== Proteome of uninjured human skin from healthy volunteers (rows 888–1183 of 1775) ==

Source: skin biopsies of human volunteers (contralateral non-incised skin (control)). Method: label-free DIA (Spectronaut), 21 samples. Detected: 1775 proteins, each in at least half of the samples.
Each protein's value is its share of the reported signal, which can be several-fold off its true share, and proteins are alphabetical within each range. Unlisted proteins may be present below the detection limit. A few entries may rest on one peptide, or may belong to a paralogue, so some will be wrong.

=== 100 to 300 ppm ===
gene_name,protein_id,description
ADD1,P35611,Alpha-adducin
AIMP1,Q12904,Aminoacyl tRNA synthase complex-interacting multifunctional protein 1
ALYREF,E9PB61,Aly/REF export factor
ANK1,P16157,Ankyrin-1
ANPEP,P15144,Aminopeptidase N
ARL3,P36405,ADP-ribosylation factor-like protein 3
BANF1,O75531,Barrier-to-autointegration factor
C1R,A0A3B3ISR2,Complement C1r subcomponent
C8A,P07357,Complement component C8 alpha chain
C8B,P07358,Complement component C8 beta chain
CAPNS1,P04632,Calpain small subunit 1
CAPNS2,Q96L46,Calpain small subunit 2
CD81,P60033,CD81 antigen
COMT,P21964,Catechol O-methyltransferase
COPA,P53621,Coatomer subunit alpha
CYB5B,O43169,Cytochrome b5 type B
DLD,P09622,"Dihydrolipoyl dehydrogenase, mitochondrial"
DNM2,P50570,Dynamin-2
DPP3,Q9NY33,Dipeptidyl peptidase 3
DSG3,P32926,Desmoglein-3
DST,Q03001,Dystonin
EHD4,Q9H223,EH domain-containing protein 4
EIF3B,P55884,Eukaryotic translation initiation factor 3 subunit B
EIF3F,O00303,Eukaryotic translation initiation factor 3 subunit F
EIF3G,O75821,Eukaryotic translation initiation factor 3 subunit G
EIF4A2,Q14240,Eukaryotic initiation factor 4A-II
EIF4A3,P38919,Eukaryotic initiation factor 4A-III
EIF4H,Q15056,Eukaryotic translation initiation factor 4H
EMD,P50402,Emerin
ENO2,P09104,Gamma-enolase
ENOPH1,Q9UHY7,Enolase-phosphatase E1
ERLIN2,O94905,Erlin-2
F12,P00748,Coagulation factor XII
FDPS,P14324,Farnesyl pyrophosphate synthase
FLOT1,O75955,Flotillin-1
G3BP1,Q13283,Ras GTPase-activating protein-binding protein 1
GGH,Q92820,Gamma-glutamyl hydrolase
GNAI3,P08754,Guanine nucleotide-binding protein G(i) subunit alpha-3
GSR,P00390,"Glutathione reductase, mitochondrial"
GSTM1,P09488,Glutathione S-transferase Mu 1
H1-10,Q92522,Histone H1.10
HDLBP,Q00341,Vigilin
HEBP1,Q9NRV9,Heme-binding protein 1
HIBCH,Q6NVY1,"3-hydroxyisobutyryl-CoA hydrolase, mitochondrial"
HMGCS1,Q01581,"Hydroxymethylglutaryl-CoA synthase, cytoplasmic"
HNRNPA0,Q13151,Heterogeneous nuclear ribonucleoprotein A0
HNRNPDL,O14979,Heterogeneous nuclear ribonucleoprotein D-like
HPRT1,P00492,Hypoxanthine-guanine phosphoribosyltransferase
HSD17B12,Q53GQ0,Very-long-chain 3-oxoacyl-CoA reductase
HSPA4,P34932,Heat shock 70 kDa protein 4
IGKV1-8,A0A0C4DH67,Immunoglobulin kappa variable 1-8
ILK,Q13418,Scaffold protein ILK
IMPDH2,P12268,Inosine-5'-monophosphate dehydrogenase 2
KIF5B,P33176,Kinesin-1 heavy chain
LAD1,O00515,Ladinin-1
LMNB1,P20700,Lamin-B1
LOX,P28300,Protein-lysine 6-oxidase
LPP,Q93052,Lipoma-preferred partner
LSM8,O95777,U6 snRNA-associated Sm-like protein LSm8
MAOB,P27338,Amine oxidase [flavin-containing] B
NAMPT,P43490,Nicotinamide phosphoribosyltransferase
NAP1L4,Q99733,Nucleosome assembly protein 1-like 4
NAPA,P54920,Alpha-soluble NSF attachment protein
NCALD,P61601,Neurocalcin-delta
NDRG2,Q9UN36,Protein NDRG2
NDUFB5,O43674,"NADH dehydrogenase [ubiquinone] 1 beta subcomplex subunit 5, mitochondrial"
NDUFS3,O75489,"NADH dehydrogenase [ubiquinone] iron-sulfur protein 3, mitochondrial"
NIPSNAP2,O75323,Protein NipSnap homolog 2
NPEPPS,P55786,Puromycin-sensitive aminopeptidase
NUDT21,O43809,Cleavage and polyadenylation specificity factor subunit 5
PAFAH1B3,Q15102,Platelet-activating factor acetylhydrolase IB subunit alpha1
PDAP1,Q13442,28 kDa heat- and acid-stable phosphoprotein
PDCD10,Q9BUL8,Programmed cell death protein 10
PDLIM5,Q96HC4,PDZ and LIM domain protein 5
PFKL,P17858,"ATP-dependent 6-phosphofructokinase, liver type"
PFKP,Q01813,"ATP-dependent 6-phosphofructokinase, platelet type"
PGLS,O95336,6-phosphogluconolactonase
PPA2,Q9H2U2,"Inorganic pyrophosphatase 2, mitochondrial"
PRDX4,Q13162,Peroxiredoxin-4
PRKDC,P78527,DNA-dependent protein kinase catalytic subunit
PSMC1,P62191,26S proteasome regulatory subunit 4
PSMC3,P17980,26S proteasome regulatory subunit 6A
PSMC5,P62195,26S proteasome regulatory subunit 8
PSMD2,Q13200,26S proteasome non-ATPase regulatory subunit 2
PSME1,Q06323,Proteasome activator complex subunit 1
PSME2,Q9UL46,Proteasome activator complex subunit 2
PTGFRN,Q9P2B2,Prostaglandin F2 receptor negative regulator
QARS1,P47897,Glutamine--tRNA ligase
RAB18,Q9NP72,Ras-related protein Rab-18
RAB25,P57735,Ras-related protein Rab-25
RPS5,P46782,Small ribosomal subunit protein uS7
RRAS,P10301,Ras-related protein R-Ras
RTCB,Q9Y3I0,RNA-splicing ligase RtcB homolog
S100A9,P06702,Protein S100-A9
SEC22B,O75396,Vesicle-trafficking protein SEC22b
SERPINB6,P35237,Serpin B6
SLC25A11,Q02978,Mitochondrial 2-oxoglutarate/malate carrier protein
SNRPA1,P09661,U2 small nuclear ribonucleoprotein A'
SNRPB/SNRPN,P14678,Small nuclear ribonucleoprotein-associated proteins B and B'
SNTB2,Q13425,Beta-2-syntrophin
SSB,P05455,Lupus La protein
SULT2B1,O00204,Sulfotransferase 2B1
SYNM,O15061,Synemin
TARDBP,Q13148,TAR DNA-binding protein 43
TGM1,P22735,Protein-glutamine gamma-glutamyltransferase K
TLN2,Q9Y4G6,Talin-2
TMT1A,Q9H8H3,Thiol S-methyltransferase TMT1A
TNS1,Q9HBL0,Tensin-1
TWF1,Q12792,Twinfilin-1
UGGT1,Q9NYU2,UDP-glucose:glycoprotein glucosyltransferase 1
UQCRFS1,P47985,"Cytochrome b-c1 complex subunit Rieske, mitochondrial"
VAPA,Q9P0L0,Vesicle-associated membrane protein-associated protein A
ZYX,Q15942,Zyxin

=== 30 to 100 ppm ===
gene_name,accession,name
A2ML1,A8K2U0,Alpha-2-macroglobulin-like protein 1
ACAA2,P42765,"3-ketoacyl-CoA thiolase, mitochondrial"
ACAT2,Q9BWD1,"Acetyl-CoA acetyltransferase, cytosolic"
ACOT9,Q9Y305,"Acyl-coenzyme A thioesterase 9, mitochondrial"
AGK,Q53H12,"Acylglycerol kinase, mitochondrial"
AIFM1,O95831,"Apoptosis-inducing factor 1, mitochondrial"
AKR1C2,P52895,Aldo-keto reductase family 1 member C2
ALDH16A1,Q8IZ83,Aldehyde dehydrogenase family 16 member A1
ALOX15B,O15296,Polyunsaturated fatty acid lipoxygenase ALOX15B
ANXA3,P12429,Annexin A3
AP1B1,Q10567,AP-1 complex subunit beta-1
AP2A2,O94973,AP-2 complex subunit alpha-2
AP2M1,Q96CW1,AP-2 complex subunit mu
API5,Q9BZZ5,Apoptosis inhibitor 5
APOL1,O14791,Apolipoprotein L1
ARF5,P84085,ADP-ribosylation factor 5
ARPC1B,O15143,Actin-related protein 2/3 complex subunit 1B
ATL3,Q6DD88,Atlastin-3
ATP2B4,P23634,Plasma membrane calcium-transporting ATPase 4
ATP6V0D1,P61421,V-type proton ATPase subunit d 1
ATP6V1E1,P36543,V-type proton ATPase subunit E 1
BTF3,P20290,Transcription factor BTF3
C1S,P09871,Complement C1s subcomponent
C6,P13671,Complement component C6
CBR3,O75828,Carbonyl reductase [NADPH] 3
CD109,Q6YHK3,CD109 antigen
CFHR1,Q03591,Complement factor H-related protein 1
CHCHD3,Q9NX63,MICOS complex subunit MIC19
CLINT1,Q14677,Clathrin interactor 1
CMPK1,P30085,UMP-CMP kinase
CNN3,Q15417,Calponin-3
COL4A1,P02462,Collagen alpha-1(IV) chain
COPB1,P53618,Coatomer subunit beta
COPB2,P35606,Coatomer subunit beta'
CRYZ,Q08257,Quinone oxidoreductase
CSNK2A1/CSNK2A3,P68400,Casein kinase II subunit alpha
CYFIP1,Q7L576,Cytoplasmic FMR1-interacting protein 1
DAZAP1,Q96EP5,DAZ-associated protein 1
DCTN2,Q13561,Dynactin subunit 2
DDX17,Q92841,Probable ATP-dependent RNA helicase DDX17
DDX6,P26196,Probable ATP-dependent RNA helicase DDX6
DEFA1/DEFA3,P59665,Neutrophil defensin 1
DHX15,O43143,ATP-dependent RNA helicase DHX15
DKC1,O60832,H/ACA ribonucleoprotein complex subunit DKC1
DLAT,P10515,"Dihydrolipoyllysine-residue acetyltransferase component of pyruvate dehydrogenase complex, mitochondrial"
DRG1,Q9Y295,Developmentally-regulated GTP-binding protein 1
DYNC1I2,Q13409,Cytoplasmic dynein 1 intermediate chain 2
EFEMP1,Q12805,EGF-containing fibulin-like extracellular matrix protein 1
EFHD2,Q96C19,EF-hand domain-containing protein D2
EIF2S3,P41091,Eukaryotic translation initiation factor 2 subunit 3
EIF3I,Q13347,Eukaryotic translation initiation factor 3 subunit I
EIF3L,Q9Y262,Eukaryotic translation initiation factor 3 subunit L
EIF4G1,Q04637,Eukaryotic translation initiation factor 4 gamma 1
EIF5,P55010,Eukaryotic translation initiation factor 5
ETF1,P62495,Eukaryotic peptide chain release factor subunit 1
F8W031,F8W031,DUF3456 domain-containing protein
FARSB,Q9NSD9,Phenylalanine--tRNA ligase beta subunit
FKBP4,Q02790,Peptidyl-prolyl cis-trans isomerase FKBP4
FLNC,Q14315,Filamin-C
FMC1/LUC7L2,Q96HJ9,Protein FMC1 homolog
FTL,P02792,Ferritin light chain
G6PD,P11413,Glucose-6-phosphate 1-dehydrogenase
GARS1,P41250,Glycine--tRNA ligase
GBE1,Q04446,"1,4-alpha-glucan-branching enzyme"
GLIPR2,Q9H4G4,Golgi-associated plant pathogenesis-related protein 1
GLRX3,O76003,Glutaredoxin-3
GNA11,P29992,Guanine nucleotide-binding protein subunit alpha-11
GNB1,P62873,Guanine nucleotide-binding protein G(I)/G(S)/G(T) subunit beta-1
GNPDA1,P46926,Glucosamine-6-phosphate deaminase 1
GSDMA,Q96QA5,Gasdermin-A
GSTK1,Q9Y2Q3,Glutathione S-transferase kappa 1
GSTM2,P28161,Glutathione S-transferase Mu 2
HAL,P42357,Histidine ammonia-lyase
HIBADH,P31937,"3-hydroxyisobutyrate dehydrogenase, mitochondrial"
HLA-C,P10321,"HLA class I histocompatibility antigen, C alpha chain"
HLA-DRA,P01903,"HLA class II histocompatibility antigen, DR alpha chain"
HM13,Q8TCT9,Signal peptide peptidase
HNRNPH3,P31942,Heterogeneous nuclear ribonucleoprotein H3
HNRNPL,P14866,Heterogeneous nuclear ribonucleoprotein L
HPR,P00739,Haptoglobin-related protein
HSD17B8,Q92506,(3R)-3-hydroxyacyl-CoA dehydrogenase
IARS1,P41252,"Isoleucine--tRNA ligase, cytoplasmic"
IGFALS,P35858,Insulin-like growth factor-binding protein complex acid labile subunit
IL1RN,P18510,Interleukin-1 receptor antagonist protein
IMMT,Q16891,MICOS complex subunit MIC60
ITGB2,D3DSM0,Integrin beta
KHSRP,Q92945,Far upstream element-binding protein 2
KLK5,Q9Y337,Kallikrein-5
KLKB1,P03952,Plasma kallikrein
KPNA3,O00505,Importin subunit alpha-4
LGALSL,Q3ZCW2,Galectin-related protein
LMAN2,Q12907,Vesicular integral-membrane protein VIP36
MACF1,Q9UPN3,"Microtubule-actin cross-linking factor 1, isoforms 1/2/3/4/5"
MAT2B,Q9NZL9,Methionine adenosyltransferase 2 subunit beta
MMP2,P08253,72 kDa type IV collagenase
MMP9,P14780,Matrix metalloproteinase-9
NAE1,Q13564,NEDD8-activating enzyme E1 regulatory subunit
NAPRT,Q6XQN6,Nicotinate phosphoribosyltransferase
NDUFA12,Q9UI09,NADH dehydrogenase [ubiquinone] 1 alpha subcomplex subunit 12
NDUFA6,P56556,NADH dehydrogenase [ubiquinone] 1 alpha subcomplex subunit 6
NDUFS7,O75251,"NADH dehydrogenase [ubiquinone] iron-sulfur protein 7, mitochondrial"
NDUFV1,P49821,"NADH dehydrogenase [ubiquinone] flavoprotein 1, mitochondrial"
NFIC,P08651,Nuclear factor 1 C-type
NIBAN1,Q9BZQ8,Protein Niban 1
NID1,P14543,Nidogen-1
NID2,Q14112,Nidogen-2
NIT2,Q9NQR4,Omega-amidase NIT2
NSUN2,Q08J23,RNA cytosine C(5)-methyltransferase NSUN2
NUCB1,Q02818,Nucleobindin-1
NUDC,Q9Y266,Nuclear migration protein nudC
OSTF1,Q92882,Osteoclast-stimulating factor 1
OXCT1,P55809,"Succinyl-CoA:3-ketoacid coenzyme A transferase 1, mitochondrial"
OXSR1,O95747,Serine/threonine-protein kinase OSR1
PAICS,P22234,Bifunctional phosphoribosylaminoimidazole carboxylase/phosphoribosylaminoimidazole succinocarboxamide synthetase
PDCD6,O75340,Programmed cell death protein 6
PDLIM7,Q9NR12,PDZ and LIM domain protein 7
PGLYRP2,Q96PD5,N-acetylmuramoyl-L-alanine amidase
PGM5,Q15124,Phosphoglucomutase-like protein 5
PIN1,Q13526,Peptidyl-prolyl cis-trans isomerase NIMA-interacting 1
PLIN4,Q96Q06,Perilipin-4
PPP1R13L,Q8WUF5,RelA-associated inhibitor
PPP1R7,Q15435,Protein phosphatase 1 regulatory subunit 7
PPP2R2A,P63151,Serine/threonine-protein phosphatase 2A 55 kDa regulatory subunit B alpha isoform
PPP3CA,Q08209,Protein phosphatase 3 catalytic subunit alpha
PRCP,P42785,Lysosomal Pro-X carboxypeptidase
PRKACA/PRKACB,P17612,cAMP-dependent protein kinase catalytic subunit alpha
PRKAR1A,P10644,cAMP-dependent protein kinase type I-alpha regulatory subunit
PRKAR2A,P13861,cAMP-dependent protein kinase type II-alpha regulatory subunit
PSMB9,A0A0G2JJA7,Proteasome subunit beta
PSMC6,P62333,26S proteasome regulatory subunit 10B
PSMD12,O00232,26S proteasome non-ATPase regulatory subunit 12
PSMD14,O00487,26S proteasome non-ATPase regulatory subunit 14
PSMD3,O43242,26S proteasome non-ATPase regulatory subunit 3
PSMD4,P55036,26S proteasome non-ATPase regulatory subunit 4
PSMD5,Q16401,26S proteasome non-ATPase regulatory subunit 5
PTGDS,P41222,Prostaglandin-H2 D-isomerase
PURA,Q00577,Transcriptional activator protein Pur-alpha
PYCARD,Q9ULZ3,Apoptosis-associated speck-like protein containing a CARD
PYGL,P06737,"Glycogen phosphorylase, liver form"
RAP1A,P62834,Ras-related protein Rap-1A
RAP2B,P61225,Ras-related protein Rap-2b
RBM8A,Q9Y5S9,RNA-binding protein 8A
REEP5,Q00765,Receptor expression-enhancing protein 5
RO60,P10155,RNA-binding protein RO60
RPS15,P62841,Small ribosomal subunit protein uS19
RRBP1,Q9P2E9,Ribosome-binding protein 1
RUVBL1,Q9Y265,RuvB-like 1
S100A16,Q96FQ6,Protein S100-A16
SAMHD1,Q9Y3Z3,Deoxynucleoside triphosphate triphosphohydrolase SAMHD1
SBDS,Q9Y3A5,Ribosome maturation protein SBDS
SDHA,P31040,"Succinate dehydrogenase [ubiquinone] flavoprotein subunit, mitochondrial"
SDR16C5,Q8N3Y7,Epidermal retinol dehydrogenase 2
SERPINB2,P05120,Plasminogen activator inhibitor 2
SF3B3,Q15393,Splicing factor 3B subunit 3
SFRP1,Q8N474,Secreted frizzled-related protein 1
SFXN3,Q9BWM7,Sideroflexin-3
SHMT2,P34897,"Serine hydroxymethyltransferase, mitochondrial"
SKP1,P63208,S-phase kinase-associated protein 1
SLC25A1,P53007,"Tricarboxylate transport protein, mitochondrial"
SLC25A20,O43772,Mitochondrial carnitine/acylcarnitine carrier protein
SLC25A24,Q6NUK1,Mitochondrial adenyl nucleotide antiporter SLC25A24
SNCA,P37840,Alpha-synuclein
SNRPA,P09012,U1 small nuclear ribonucleoprotein A
SNX2,O60749,Sorting nexin-2
SPCS2,Q15005,Signal peptidase complex subunit 2
SRP9,P49458,Signal recognition particle 9 kDa protein
TARS1,P26639,"Threonine--tRNA ligase 1, cytoplasmic"
TINAGL1,Q9GZM7,Tubulointerstitial nephritis antigen-like
TNKS1BP1,Q9C0C2,182 kDa tankyrase-1-binding protein
TST,Q16762,Thiosulfate sulfurtransferase
TXNDC5,Q8NBS9,Thioredoxin domain-containing protein 5
TXNL1,O43396,Thioredoxin-like protein 1
U2AF1,Q01081,Splicing factor U2AF 35 kDa subunit
U2AF2,P26368,Splicing factor U2AF 65 kDa subunit
UCHL1,P09936,Ubiquitin carboxyl-terminal hydrolase isozyme L1
UCHL3,P15374,Ubiquitin carboxyl-terminal hydrolase isozyme L3
UGP2,Q16851,UTP--glucose-1-phosphate uridylyltransferase
USO1,O60763,General vesicular transport factor p115
VAMP3,Q15836,Vesicle-associated membrane protein 3
VPS29,Q9UBQ0,Vacuolar protein sorting-associated protein 29
VWA5A,O00534,von Willebrand factor A domain-containing protein 5A
WARS1,P23381,"Tryptophan--tRNA ligase, cytoplasmic"
XPO1,O14980,Exportin-1